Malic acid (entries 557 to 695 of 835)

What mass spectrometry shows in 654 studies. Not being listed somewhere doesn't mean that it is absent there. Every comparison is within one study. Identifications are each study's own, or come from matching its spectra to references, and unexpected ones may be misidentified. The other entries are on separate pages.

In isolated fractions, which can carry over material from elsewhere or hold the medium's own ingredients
egg, polar extract (Apis mellifera)  1 study
leaf, apoplastic fluid (Arabidopsis thaliana)  1 study
cultured cells, culture medium (Escherichia coli)  1 study
LNCaP cells, culture medium (Homo sapiens)  1 study
breast milk, fat fraction (Homo sapiens)  1 study
breast milk, skim fraction (Homo sapiens)  1 study
DIPG cells, culture medium (Homo sapiens)  1 study
cardiac fibroblasts, culture medium (Homo sapiens)  1 study
induced neural stem cells, culture medium (Homo sapiens)  1 study
BT-474 cells, culture medium (Homo sapiens)  1 study
CAR-T cells, culture medium (Homo sapiens)  1 study
erythrocyte culture medium, culture medium (Homo sapiens)  1 study
erythrocyte culture medium, culture medium (Homo sapiens with Babesia divergens)  1 study
lymphoblastoid cell lines, culture medium (Homo sapiens)  1 study
skeletal muscle, mitochondria (Mus musculus)  1 study
C2C12 myotubes, culture medium (Mus musculus)  1 study
cortical astrocytes, culture medium (Mus musculus)  1 study
heart interstitial fluid, interstitial fluid (Mus musculus)  1 study
kidney interstitial fluid, interstitial fluid (Mus musculus)  1 study
liver interstitial fluid, interstitial fluid (Mus musculus)  1 study
lung interstitial fluid, interstitial fluid (Mus musculus)  1 study
mesenchymal stem cells, cytosol (Mus musculus)  1 study
mesenchymal stem cells, mitochondria (Mus musculus)  1 study
brain, tissue homogenate supernatant (Mus musculus with Staphylococcus aureus)  1 study
galea, tissue homogenate supernatant (Mus musculus with Staphylococcus aureus)  1 study
periprosthetic tissue, tissue homogenate supernatant (Mus musculus with Staphylococcus aureus)  1 study
cultured cells, culture medium (Streptococcus mutans)  1 study
cultured cells, culture medium (Veillonella parvula)  1 study
reactor water, culture medium (microbial community)  1 study

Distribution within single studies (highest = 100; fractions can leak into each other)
Canis lupus familiaris: duodenum 100, ileum 34, colon 8, rectum 3
Mus musculus: heart interstitial fluid interstitial fluid 100, liver interstitial fluid interstitial fluid 81, kidney interstitial fluid interstitial fluid 57, lung interstitial fluid interstitial fluid 40

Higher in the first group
MDI differentiation day 2 vs undifferentiated [mouse 3T3-L1 cells]: 3.8x (n=3)
MDI differentiation day 4 vs undifferentiated [mouse 3T3-L1 cells]: 4.5x (n=3)
MDI differentiation day 8 vs undifferentiated [mouse 3T3-L1 cells]: 5x (n=3)
day 7 of differentiation vs day 0, control siRNA [mouse 3T3-L1 cells]: 4.6x (n=3)
dimethyl-α-KG vs none, Idh3b siRNA, day 7 of differentiation [mouse 3T3-L1 cells]: 2.6x (n=3)
1 mM dimethyl-alpha-ketoglutarate vs vehicle (methyl acetate) [human 8988T pancreatic cancer cells]: 4.1x (n=3)
Tfam knockout vs wild type [FACS-sorted alveolar macrophages from bronchoalveolar lavage of adult mice]: 1.6x (n=3)
0.50% MgSO4 vs 0.01% MgSO4 [biofilms of Escherichia coli grown for 72 h in CFA medium]: 2.2x (n=5)
120 min vs 0 min of insulin infusion, late fasting [blood plasma of fasting northern elephant seals]: 1.8x (n=5)
immediately after 90-minute run vs before run [plasma of young adult volunteers]: 2.5x (n=19)
DCBI injury and hemorrhagic shock vs sham, 0 min after end of shock [plasma of male Yorkshire swine]: 4.5x (n=5)
Zone 1 REBOA vs DCBI without REBOA, 120 min after end of shock [plasma of male Yorkshire swine]: 3.8x (n=5)
Zone 1 REBOA vs DCBI without REBOA, 240 min after end of shock [plasma of male Yorkshire swine]: 3.9x (n=5)
peak exercise vs rest [pulmonary artery plasma from adults with connective tissue disease and suspected or confirmed pulmonary arterial hypertension]: 1.6x (n=61)
recovery vs rest [pulmonary artery plasma from adults with connective tissue disease and suspected or confirmed pulmonary arterial hypertension]: 1.9x (n=61)
peak exercise vs rest [radial artery plasma from adults with connective tissue disease and suspected or confirmed pulmonary arterial hypertension]: 1.6x (n=55)
recovery vs rest [radial artery plasma from adults with connective tissue disease and suspected or confirmed pulmonary arterial hypertension]: 1.9x (n=55)
immediately after sprint-interval exercise vs before exercise [blood plasma of untrained adult men in the sprint-interval exercise arm]: 3.1x (n=10)
chronic 10% CCl4 vs olive oil control [serum of adult mice]: 1.9x (n=6)
sepsis-induced indirect ARDS vs non-ARDS controls [serum of human adults]: 2.3x (n=30)
immediately after race walk vs before race walk [serum of male student race-walking athletes]: 1.6x (n=19)
LPS (3 h) vs untreated, wild type [mouse bone marrow-derived macrophages]: 2.6x (n=4)
LPS (6 h) vs untreated, AMPK knockout [mouse bone marrow-derived macrophages]: 1.5x (n=4)
LPS priming vs untreated [bone marrow-derived macrophages from wild-type mice]: 2.1x (n=4)
LPS (100 ng/mL, 24 h) vs PBS, in Ripk3 knockout macrophages [bone marrow-derived macrophages from Ripk3 knockout mice, differentiated in culture with M-CSF]: 2x (n=3)
bleomycin (1 week) vs saline [bronchoalveolar lavage fluid of adult male C57BL/6 mice]: 1.9x (n=6)
bleomycin (2 weeks) vs saline [bronchoalveolar lavage fluid of adult male C57BL/6 mice]: 2.1x (n=6)
0.1 µM rotenone vs untreated (24 h) [culture medium of human BT-474 breast cancer cells]: 1.6x (n=3)
1 µM rotenone vs untreated (24 h) [culture medium of human BT-474 breast cancer cells]: 2.5x (n=3)
2 µM rotenone vs untreated (24 h) [culture medium of human BT-474 breast cancer cells]: 2.2x (n=3)
20 µM rotenone vs untreated (24 h) [culture medium of human BT-474 breast cancer cells]: 2.3x (n=3)
40 µM rotenone vs untreated (24 h) [culture medium of human BT-474 breast cancer cells]: 1.6x (n=3)
10 µM Fasnall vs vehicle [culture medium of human BT-474 breast cancer cells]: 1.7x (n=3)
20 µM Fasnall vs vehicle [culture medium of human BT-474 breast cancer cells]: 1.9x (n=3)
tamoxifen (24 h, FOXO1-ER activation) vs vehicle [C2C12 myoblasts expressing FOXO1-estrogen receptor fusion protein]: 1.6x (n=3)
cultivar Kasalath (indica) vs cultivar Nipponbare (japonica) [mature seeds (caryopses) of rice]: 2.4x (n=4)
Sirt2 knockout vs wild type [CD8+ T cells purified from mouse spleen and stimulated with anti-CD3 for 72 h]: 3.4x (n=4)
30 h after C. difficile challenge vs before challenge [cecal content of cefoperazone-treated adult C57BL/6 mice]: 6.6x (n=7)
DSS colitis (1.5% DSS for 5 days) vs control [cecal contents of C57BL/6 mice]: 3.6x (n=5)
five-member bacterial community vs germ-free [cecal contents of adult male Swiss Webster mice]: 2.9x (n=5)
six-member bacterial community vs germ-free [cecal contents of adult male Swiss Webster mice]: 3.1x (n=5)
conventional microbiota vs germ-free [cecal contents of adult male Swiss Webster mice]: 6x (n=3)
Bacteroides thetaiotaomicron mono-colonization vs germ-free [cecal contents of adult male Swiss Webster mice]: 3x (n=4)
Citrobacter portucalensis mono-colonization vs germ-free [cecal contents of adult male Swiss Webster mice]: 11x (n=8)
fiber-rich diet vs fiber-free diet [cecal contents of specific-pathogen-free female BALB/c mice]: 12x (n=4)
fiber-rich vs fiber-free diet, both colonized with 14SM [cecal contents of BALB/c mice colonized with a 14-member synthetic human gut microbiota]: 2.5x (n=4)
14SM colonization vs germ-free, both on fiber-free diet [cecal contents of BALB/c mice colonized with a 14-member synthetic human gut microbiota vs cecal contents of germ-free BALB/c mice]: 9.3x (n=4)
14SM colonization vs germ-free, both on fiber-rich diet [cecal contents of BALB/c mice colonized with a 14-member synthetic human gut microbiota vs cecal contents of germ-free BALB/c mice]: 10x (n=4)
bacterial meningitis vs non-infectious controls [cerebrospinal fluid of HIV-negative adults undergoing lumbar puncture for suspected meningitis]: 2.8x (n=43)
LPM virulence-inducing medium (4 h) vs LB rich medium [Salmonella Typhimurium ATCC 14028 cells grown in Luria-Bertani medium]: 2.9x (n=3)
concanamycin A vs DMSO, wild-type [Saccharomyces cerevisiae cells grown in YPAD medium]: 1.9x (n=4)
concanamycin A vs DMSO, wild-type [Saccharomyces cerevisiae cells grown in SD medium with leucine]: 1.8x (n=3)
concanamycin A vs DMSO, vps27 knockout [Saccharomyces cerevisiae cells grown in SD medium with leucine]: 1.7x (n=4)
ccpA mutant vs wild type, 3 h [Staphylococcus aureus UAMS-1 cells grown in TSB with 14 mM glucose]: 1.7x (n=3)
raffinose shift (about 8 h) vs glucose, wild type with empty vector [Saccharomyces cerevisiae BY4743 cells]: 2.6x (n=3)
4 h methionine removal vs 0 h (methionine-supplemented) [met6 knockout Saccharomyces cerevisiae CEN.PK cells]: 3.6x (n=3)
15 h methionine removal vs 0 h (methionine-supplemented) [met6 knockout Saccharomyces cerevisiae CEN.PK cells]: 3.8x (n=3)
2 h after SAM withdrawal vs 0 h [SAM1 SAM2 double-knockout Saccharomyces cerevisiae cells (CEN.PK)]: 1.9x (n=3)
4 h after SAM withdrawal vs 0 h [SAM1 SAM2 double-knockout Saccharomyces cerevisiae cells (CEN.PK)]: 5.1x (n=3)
6 h after SAM withdrawal vs 0 h [SAM1 SAM2 double-knockout Saccharomyces cerevisiae cells (CEN.PK)]: 10x (n=3)
15 h after SAM withdrawal vs 0 h [SAM1 SAM2 double-knockout Saccharomyces cerevisiae cells (CEN.PK)]: 3.8x (n=3)
0.15 mM MnCl2 for 60 min vs untreated, mneP mneS deletion [Bacillus subtilis CU1065 cells grown in LB]: 1.6x (n=3)
medium after 48 h of activated T cell culture vs blank medium at 48 h [culture medium conditioned by activated mouse OT-I CD8+ T cells vs cell culture medium without cells, incubated for 48 h]: 2.1x (n=3)
medium conditioned 24 h by pulmonary artery smooth muscle cells vs fresh growth medium [complete vascular smooth muscle cell growth medium vs complete vascular smooth muscle cell growth medium, not exposed to cells]: 1.7x (n=3)
40 uM Fasnall vs vehicle (DMSO) [whole zebrafish embryos at 48 h post-fertilization]: 1.7x (n=3)
Babesia divergens infection vs uninfected [culture supernatant of human A+ erythrocyte cultures]: 1.7x (n=5)
SHIN1 plus inosine vs SHIN1 alone (48 h) [lineage-depleted erythroid progenitor cells from E14.5 mouse fetal liver, expanded in culture]: 1.9x (n=3)
Bacteroides acidifaciens colonization vs germ-free [feces of germ-free C57BL/6 mice]: 5.2x (n=4)
Bacteroides thetaiotaomicron mono-colonization vs germ-free [feces of adult male Swiss Webster mice]: 3.8x (n=4)
Citrobacter portucalensis mono-colonization vs germ-free [feces of adult male Swiss Webster mice]: 6x (n=8)
iron dextran infusion vs saline infusion [feces of mice]: 2.6x (n=27)
chronic 10% CCl4 vs olive oil control [feces of mice]: 2.8x (n=6)
acute 1% CCl4 (single dose) vs olive oil control [feces of mice]: 1.7x (n=6)
week 4 vs week 1 after diagnosis [stool of people with primary Clostridioides difficile infection]: 1.7x (n=36)
high-cellulose purified diet with 8% inulin vs low-fiber purified diet, both with anti-PD-1 [feces of female C57BL/6J mice bearing subcutaneous tumors]: 6.8x (n=6)
high-sugar diet vs normal diet, both sated [heads of adult Drosophila melanogaster fed a high-sugar diet vs heads of adult Drosophila melanogaster fed a normal diet]: 3.4x (n=4)
refeeding on glucose (sated) vs fasted, high-sugar diet [heads of adult Drosophila melanogaster fed a high-sugar diet]: 5x (n=4)
continuous isoflurane anesthesia vs cervical dislocation [heart of adult male C57BL/6J mice]: 1.8x (n=8)
pentobarbital anesthesia vs cervical dislocation [heart of adult male C57BL/6J mice]: 1.6x (n=8)
progressive multiple sclerosis vs age-matched control [conditioned culture medium of human directly induced neural stem cells derived from fibroblasts]: 2.8x (n=3)
P. falciparum-infected vs uninfected red blood cells, both untreated [magnetically purified Plasmodium falciparum 3D7 trophozoite-infected human red blood cells vs uninfected human red blood cells]: 3x (n=3, technical repeats)
atovaquone (10x IC50, 2.5 h) vs untreated [MACS-purified trophozoite-stage Plasmodium falciparum 3D7-infected human red blood cells]: 1.8x (n=3)
atovaquone vs DMSO [magnet-purified trophozoite-stage Plasmodium falciparum 3D7-infected human red blood cells]: 2.3x (n=4)
atovaquone (10x IC50, 2.5 h) vs no drug [MACS-purified trophozoite-stage Plasmodium falciparum 3D7 infected red blood cells]: 1.6x (n=3)
atovaquone (10x IC50, 2.5 h) vs no drug [MACS-purified trophozoite-stage Plasmodium falciparum Dd2 infected red blood cells]: 2.1x (n=3)
6Pgd knockdown vs empty vector control [J774A.1 mouse macrophage cells]: 2.5x (n=5)
ndufs2-/- vs wild type [whole 7-day-old zebrafish larvae]: 2x (n=3)
drought for 12 days vs well-watered, wild type [rosette leaves of 3-week-old Arabidopsis thaliana Col-0 (DR5 line) plants]: 1.9x (n=5)
drought for 12 days vs well-watered, hda6 mutant [rosette leaves of 3-week-old Arabidopsis thaliana Col-0 (DR5 line) plants]: 1.7x (n=5)
2.0% PEG6000 vs no PEG6000 in wild type [leaves of in vitro cultured hybrid aspen T89 shoots]: 2x (n=5)
CDAHFD for 1 week vs standard chow diet [liver of adult male C57BL/6J mice]: 2x (n=6)
CDAHFD for 8 weeks vs standard chow diet [liver of adult male C57BL/6J mice]: 2x (n=6)
CDAHFD for 12 weeks vs standard chow diet [liver of adult male C57BL/6J mice]: 1.6x (n=6)
continuous isoflurane anesthesia vs cervical dislocation [liver of adult male C57BL/6J mice]: 1.9x (n=8)
pentobarbital anesthesia vs cervical dislocation [liver of adult male C57BL/6J mice]: 1.9x (n=8)
chronic 1% CCl4 vs olive oil control [liver of mice]: 1.9x (n=6)
chronic 5% CCl4 vs olive oil control [liver of mice]: 2.5x (n=6)
chronic 10% CCl4 vs olive oil control [liver of mice]: 3x (n=6)
acute 1% CCl4 vs olive oil control [liver of mice]: 2.2x (n=6)
acute 5% CCl4 vs olive oil control [liver of mice]: 3.4x (n=6)
beta-thalassemia (Hbbth3/+) vs wild type [liver macrophages from adult female mice]: 1.6x (n=11)
p38 gamma knockdown vs scrambled control [human MDA-MB-231 breast cancer cells]: 1.8x (n=10)
1 nM OT82 vs untreated [human MDS-L myelodysplastic syndrome cells]: 1.6x (n=4)
carboplatin-resistant vs parental [human OVCAR-5 cells]: 2.6x (n=3)
day 14 vs day 3 post-infection [periprosthetic tissue homogenate supernatant from C57BL/6J mice with S. aureus prosthetic joint infection]: 1.6x (n=5)
engulfing vs unexposed macrophages, 8 h [sorted LPS-primed peritoneal macrophages from mice]: 1.8x (n=3)
tamoxifen-induced GPX4 knockout (48 h) vs untreated [Pfa1 mouse embryonic fibroblast cells]: 5.9x (n=5)
tamoxifen plus ferrostatin-1 vs tamoxifen alone (72 h) [culture medium of Pfa1 mouse embryonic fibroblast cells]: 1.7x (n=5)